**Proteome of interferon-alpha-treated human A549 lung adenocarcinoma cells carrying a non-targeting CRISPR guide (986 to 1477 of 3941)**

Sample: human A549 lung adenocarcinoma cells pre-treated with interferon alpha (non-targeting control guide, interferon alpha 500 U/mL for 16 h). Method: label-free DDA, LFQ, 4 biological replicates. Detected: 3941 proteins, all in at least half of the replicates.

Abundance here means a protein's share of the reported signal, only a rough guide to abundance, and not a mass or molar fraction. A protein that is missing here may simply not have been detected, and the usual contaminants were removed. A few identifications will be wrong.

Symbol,Amount (%),Detected in
PSMA4,0.016,4/4
TM9SF2,0.016,4/4
PAFAH1B2,0.016,4/4
ZYX,0.016,4/4
AGPS,0.016,4/4
BAG2,0.016,4/4
DNAJB11,0.016,4/4
SNRNP200,0.016,4/4
NT5C2,0.016,4/4
NPM3,0.016,4/4
MCTS1,0.016,4/4
ASNS,0.016,4/4
PSMD4,0.016,4/4
GFPT1,0.016,4/4
SH3BGRL3,0.016,4/4
SCAMP3,0.016,4/4
PLIN3,0.016,4/4
CYRIB,0.016,4/4
PGLS,0.016,4/4
FAM98A,0.016,4/4
SMCHD1,0.016,4/4
ARL6IP1,0.016,4/4
MKI67,0.016,4/4
UHRF1,0.016,4/4
SLC35F6,0.016,4/4
PSMD10,0.016,4/4
MT-CO2,0.016,4/4
ARHGAP1,0.016,4/4
TRIM16,0.016,4/4
RNF213,0.016,4/4
EIF4A3,0.016,4/4
SF3B5,0.016,4/4
CD99,0.016,4/4
API5,0.016,4/4
TRAM1,0.016,4/4
SRRT,0.016,4/4
PRPSAP2,0.016,4/4
ACAT2,0.016,4/4
POLR2E,0.016,4/4
UTP4,0.015,4/4
EMD,0.015,4/4
SNRPA1,0.015,4/4
S100A16,0.015,4/4
TUBA4A,0.015,4/4
UBE2S,0.015,4/4
TWF1,0.015,4/4
MAGOHB/MAGOH,0.015,4/4
SWAP70,0.015,4/4
SEC23A,0.015,4/4
DBNL,0.015,4/4
FDXR,0.015,4/4
OVCA2,0.015,4/4
HM13,0.015,4/4
CTSD,0.015,4/4
RPL22L1,0.015,4/4
CLUH,0.015,4/4
CMPK1,0.015,4/4
NDUFB10,0.015,4/4
NAPA,0.015,4/4
VAPB,0.015,4/4
GTF2E2,0.015,4/4
EIF4G2,0.015,4/4
NSUN2,0.015,4/4
TM9SF3,0.015,4/4
KIF23,0.015,4/4
ACSL3,0.015,4/4
CCAR1,0.015,4/4
LMNB2,0.015,4/4
METAP1,0.015,4/4
DRG1,0.015,4/4
SEPTIN11,0.015,4/4
ARPC5,0.015,4/4
PTRHD1,0.015,4/4
SARS1,0.015,4/4
DIABLO,0.015,4/4
GSS,0.015,4/4
PSMD12,0.015,4/4
SARNP,0.015,4/4
COX6C,0.015,4/4
NIPSNAP1,0.015,4/4
FKBP2,0.015,3/4
FAM107B,0.015,4/4
NPTN,0.015,4/4
NUCKS1,0.015,4/4
RCN2,0.015,4/4
PALLD,0.015,4/4
LMAN2,0.015,4/4
BAG3,0.015,4/4
PBK,0.015,4/4
GRB2,0.015,4/4
IL18,0.015,4/4
IDH2,0.015,4/4
NDUFA13,0.015,4/4
GPD2,0.015,4/4
SNRPF,0.015,4/4
GPRC5A,0.015,4/4
USP14,0.014,4/4
HSBP1,0.014,4/4
GOLGA2,0.014,4/4
BSG,0.014,4/4
GTPBP4,0.014,4/4
HARS1,0.014,4/4
CHCHD2/CHCHD2P9,0.014,4/4
BOP1,0.014,4/4
P3H1,0.014,4/4
TTC1,0.014,4/4
TECR,0.014,4/4
CLINT1,0.014,4/4
SNRPC,0.014,4/4
DNAJC9,0.014,4/4
TIPRL,0.014,4/4
NIBAN2,0.014,4/4
SMS,0.014,4/4
RBM39,0.014,4/4
NIPSNAP2,0.014,4/4
EDC4,0.014,4/4
MRPS28,0.014,3/4
SRSF9,0.014,4/4
LRRFIP1,0.014,4/4
SMC2,0.014,4/4
TAPBP,0.014,4/4
DBN1,0.014,4/4
VPS26A,0.014,4/4
ABCF2,0.014,4/4
H1-0,0.014,4/4
UBAP2L,0.014,4/4
MAVS,0.014,4/4
COPS2,0.014,4/4
PRPF31,0.014,4/4
ALDH1B1,0.014,4/4
PUM3,0.014,4/4
PGRMC2,0.014,4/4
PRMT5,0.014,4/4
MEMO1,0.014,4/4
USP7,0.014,4/4
NAXE,0.014,4/4
PAFAH1B1,0.014,4/4
LBR,0.014,4/4
NDUFAF4,0.014,4/4
DUSP3,0.014,4/4
GNG12,0.014,4/4
M6PR,0.014,4/4
NSA2,0.014,4/4
MAT2B,0.014,4/4
AP2A2,0.014,4/4
SDHB,0.014,4/4
NDUFS3,0.014,4/4
ATP1B3,0.014,4/4
USP39,0.014,4/4
VASP,0.014,4/4
LYPLA1,0.014,3/4
SNRNP40,0.014,4/4
OAT,0.014,4/4
SPR,0.014,4/4
SDCBP,0.014,4/4
GNG5,0.014,4/4
UTS2,0.014,2/4
HDAC2,0.014,4/4
DDX24,0.014,4/4
KLC1,0.014,4/4
TBRG4,0.014,4/4
VPS4B,0.013,4/4
RAB8A,0.013,4/4
RAB2A,0.013,4/4
GPC1,0.013,4/4
DKC1,0.013,4/4
LGALS3BP,0.013,4/4
GIGYF2,0.013,4/4
RFC4,0.013,4/4
MTREX,0.013,4/4
ADSL,0.013,4/4
PPIL1,0.013,4/4
CTSB,0.013,4/4
SYAP1,0.013,4/4
IGBP1,0.013,4/4
LRRC47,0.013,4/4
PNN,0.013,4/4
ALDH18A1,0.013,4/4
KPNA1,0.013,4/4
SNX5,0.013,4/4
NDUFS1,0.013,4/4
SAMHD1,0.013,4/4
PES1,0.013,4/4
TNS3,0.013,4/4
ANXA6,0.013,4/4
TICAM2/TMED7,0.013,4/4
MPRIP,0.013,4/4
ADISSP,0.013,4/4
TCOF1,0.013,4/4
COPS6,0.013,4/4
CLPX,0.013,4/4
LRRC40,0.013,4/4
ENSA,0.013,4/4
MLEC,0.013,4/4
SF3A1,0.013,4/4
SLC25A10,0.013,4/4
FUBP3,0.013,4/4
SYMPK,0.013,4/4
UBTF,0.013,4/4
IDE,0.013,4/4
NOP58,0.013,4/4
CROCC,0.013,2/4
LAMTOR5,0.013,4/4
EIF2A,0.013,4/4
CPNE3,0.013,4/4
PSPC1,0.013,4/4
PSMD9,0.013,4/4
PHPT1,0.013,4/4
DMAC1,0.013,4/4
NUP98,0.013,4/4
MRPL53,0.013,4/4
ERP29,0.013,4/4
GTF2I,0.013,4/4
ETF1,0.013,4/4
FN3KRP,0.013,4/4
STAT3,0.013,4/4
TRAF2,0.013,4/4
PLS1,0.013,4/4
NSF,0.013,4/4
NHERF1,0.013,4/4
CISD1,0.013,4/4
NIT2,0.013,4/4
SARS2,0.013,4/4
UBE2A,0.013,3/4
YTHDF3,0.012,4/4
GET3,0.012,4/4
ATP1B1,0.012,4/4
UBR4,0.012,4/4
PABPC4,0.012,4/4
CTSL,0.012,4/4
TESC,0.012,4/4
NCBP1,0.012,4/4
IPO9,0.012,4/4
HIBADH,0.012,4/4
HGD,0.012,4/4
RABGGTA,0.012,4/4
RTN1,0.012,4/4
AASDHPPT,0.012,4/4
SLTM,0.012,4/4
ZC3HAV1,0.012,4/4
PELO,0.012,4/4
DCTN2,0.012,4/4
BTF3L4,0.012,4/4
ROCK2,0.012,4/4
DHX29,0.012,4/4
NLN,0.012,4/4
ATP5F1C,0.012,4/4
ANP32E,0.012,4/4
BCL2L13,0.012,4/4
TYMS,0.012,4/4
SAR1B,0.012,4/4
ASB9,0.012,3/4
DDX6,0.012,4/4
DAP,0.012,4/4
HINT2,0.012,4/4
ANXA3,0.012,4/4
AUP1,0.012,4/4
STAM,0.012,4/4
SQOR,0.012,4/4
ITGA3,0.012,4/4
EMC7,0.012,4/4
NAA10,0.012,4/4
CBX5,0.012,4/4
CRK,0.012,4/4
PICALM,0.012,4/4
ABCC1,0.012,4/4
MBNL1/MBNL2,0.012,4/4
FTH1,0.012,4/4
MRPL19,0.012,4/4
PSMD5,0.012,4/4
BAG6,0.012,4/4
STT3B,0.012,4/4
MRPS22,0.012,4/4
DDX18,0.012,4/4
SURF4,0.012,4/4
ZC3H15,0.012,4/4
TUBB6,0.012,4/4
PSMF1,0.012,4/4
YLPM1,0.012,4/4
TSNAX,0.012,4/4
VAT1,0.012,4/4
CAT,0.012,4/4
ELAC2,0.012,4/4
SLC6A6,0.012,4/4
GOLGB1,0.012,4/4
SRP54,0.012,4/4
ATP5MK,0.012,4/4
PIN1,0.012,4/4
SHTN1,0.012,4/4
MRPS11,0.012,4/4
BID,0.012,4/4
GAR1,0.012,4/4
DCBLD2,0.012,4/4
ATP2B1,0.012,4/4
SIPA1L3,0.012,4/4
IFIT5,0.012,4/4
SCYL1,0.012,4/4
TWF2,0.012,4/4
UNC45A,0.012,4/4
ACIN1,0.012,4/4
DNAJC7,0.012,4/4
NDUFS6,0.012,4/4
IFIT1,0.012,4/4
ATP5PD,0.011,4/4
OCIAD1,0.011,4/4
NDUFA6,0.011,4/4
CHCHD3,0.011,4/4
PRMT1,0.011,4/4
TES,0.011,4/4
IST1,0.011,4/4
DECR1,0.011,4/4
CKAP5,0.011,4/4
PNPO,0.011,4/4
DLAT,0.011,4/4
NUP153,0.011,4/4
COX7C,0.011,4/4
ATL2,0.011,4/4
DMAC2,0.011,3/4
EPB41L1,0.011,4/4
SERPINB6,0.011,4/4
TYMP,0.011,4/4
NAA15,0.011,4/4
TPD52L2,0.011,4/4
LONP1,0.011,4/4
POFUT1,0.011,4/4
ARL8B/ARL8A,0.011,4/4
AIP,0.011,4/4
NUP93,0.011,4/4
PFDN1,0.011,4/4
FECH,0.011,4/4
EIF4A2,0.011,4/4
RBM4,0.011,4/4
NOP16,0.011,4/4
TPP2,0.011,4/4
PTPN12,0.011,4/4
FAM50A,0.011,4/4
TMED4,0.011,4/4
PABPN1/BCL2L2,0.011,4/4
CIAPIN1,0.011,4/4
PGAM5,0.011,4/4
UBXN1,0.011,4/4
TSR1,0.011,4/4
SAR1A,0.011,4/4
CHCHD4,0.011,4/4
NOC2L,0.011,4/4
ACAA2,0.011,4/4
CNBP,0.011,4/4
PPID,0.011,4/4
RCC2,0.011,4/4
HGS,0.011,4/4
ABI1,0.011,4/4
TMEM43,0.011,4/4
SRC,0.011,4/4
PRPF6,0.011,4/4
CD151,0.011,4/4
EGFR,0.011,4/4
INTS13,0.011,4/4
CHP1,0.011,4/4
TMX1,0.011,4/4
ANKFY1,0.011,4/4
SEC23IP,0.011,4/4
SLC2A3/SLC2A14,0.011,4/4
TXNDC5,0.011,4/4
ZNF557/ZNF558,0.011,3/4
CARS1,0.011,4/4
AAGAB,0.011,4/4
TAP2,0.011,4/4
EHD2,0.011,4/4
MTHFS,0.011,4/4
IFIT3,0.011,4/4
NUP35,0.011,4/4
MYEF2,0.011,4/4
CHMP1B,0.011,4/4
TOMM20,0.011,3/4
NUP214,0.011,4/4
PPP1R14B,0.011,4/4
TMEM41B,0.011,4/4
HTATIP2,0.011,4/4
TXLNA,0.011,4/4
GPS1,0.011,4/4
ELOB,0.011,4/4
ARF4,0.011,4/4
SLC25A11,0.011,4/4
ILK,0.011,4/4
ZFR,0.011,4/4
HNRNPH2,0.011,4/4
PAWR,0.011,4/4
SNRPD3,0.011,4/4
MCFD2,0.011,4/4
NDUFB5,0.011,3/4
SMARCC2,0.011,4/4
MIX23,0.011,3/4
TRIM47,0.011,4/4
RPA2,0.011,4/4
DTX3L,0.011,4/4
SPCS2,0.011,4/4
HSD17B12,0.01,4/4
RBM12,0.01,4/4
DDX50,0.01,3/4
PPP1CB,0.01,4/4
TMEM33,0.01,4/4
POLA2,0.01,4/4
ESF1,0.01,4/4
SEC11A,0.01,4/4
ADPGK,0.01,4/4
DDX39A,0.01,4/4
MCU,0.01,4/4
RAB18,0.01,4/4
LANCL1,0.01,4/4
UBE2Z,0.01,4/4
PFKL,0.01,4/4
MMGT1,0.01,4/4
AATF,0.01,4/4
NHLRC2,0.01,4/4
ERP44,0.01,4/4
MTCH2,0.01,4/4
DDX56,0.01,4/4
SLC29A1,0.01,4/4
DDX19A,0.01,4/4
NSDHL,0.01,3/4
PGM1,0.01,4/4
DEK,0.01,4/4
STT3A,0.01,4/4
MAP2K2,0.01,4/4
SUGT1,0.01,4/4
RPL7L1,0.01,4/4
RAB7A,0.01,4/4
GNAS,0.01,4/4
DSP,0.01,4/4
SYNGR2,0.01,4/4
DYNC1LI2,0.01,4/4
IMPA1,0.01,4/4
KIF4A,0.01,4/4
DNAJC8,0.01,4/4
IDI1,0.01,4/4
PFDN2,0.01,4/4
MOB1A/MOB1B,0.01,4/4
NT5C,0.01,4/4
TMEM11,0.01,4/4
GNAI3,0.01,4/4
CLU,0.01,4/4
TOR1AIP2,0.01,4/4
SLC25A1,0.01,4/4
DARS2,0.01,4/4
RAE1,0.01,4/4
PSMB9,0.01,4/4
CYB5R3,0.01,4/4
GALK1,0.01,4/4
CDH1,0.01,4/4
SYNE1,0.01,4/4
CD63,0.01,3/4
ACTL6A,0.01,4/4
GFM1,0.01,4/4
ABCF1,0.01,4/4
ACOT13,0.01,4/4
SNRPE,0.01,4/4
C19orf53,0.01,3/4
ATOX1,0.01,4/4
SRSF10,0.01,4/4
GLRX5,0.01,4/4
HMBS,0.01,4/4
CTBP2,0.01,4/4
ATP6V1E1,0.0099,4/4
CNN3,0.0099,4/4
LIG1,0.0099,4/4
ATP5PF,0.0099,4/4
LARP4,0.0099,4/4
IGFBP4,0.0099,4/4
CPSF6,0.0099,4/4
RANBP2,0.0099,4/4
RPS6KA3,0.0099,4/4
LAGE3,0.0099,4/4
COX7B,0.0099,2/4
U2SURP,0.0099,4/4
COPS4,0.0098,4/4
NDUFA4,0.0098,4/4
EIF4EBP1,0.0098,4/4
CLPP,0.0098,3/4
LIN7A,0.0098,4/4
MAP2K3,0.0098,4/4
UCK2,0.0098,4/4
SRM,0.0098,4/4
NDUFS4,0.0098,3/4
B4GALT4,0.0098,4/4
ECI1,0.0098,4/4
TFPI2,0.0098,4/4
PDHB,0.0098,4/4
SKIC8,0.0097,4/4
TRMT6,0.0097,4/4
TSFM,0.0097,4/4
UTP20,0.0097,4/4
CPSF7,0.0097,4/4